## CELE_Y105E8A.2 Endoplasmic reticulum lectin 1, Caenorhabditis elegans

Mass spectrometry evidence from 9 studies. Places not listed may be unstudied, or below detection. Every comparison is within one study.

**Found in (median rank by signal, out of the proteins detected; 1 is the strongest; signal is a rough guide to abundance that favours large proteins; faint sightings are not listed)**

* young adult: rank 2500 of 5200 (2 studies, 2300 to 2700)
* whole organism: rank 2800 of 5300 (1 study)
* whole animal: rank 2900 of 5000 (3 studies, 2200 to 3300)
* whole body: rank 3100 of 5100 (3 studies)

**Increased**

* whole Caenorhabditis elegans worms; ufd-3 mutant vs wild type: 1.6x (n=3)
* whole adult C. elegans worms; day 5 vs day 1 of adulthood, wild type: 1.7x (n=4)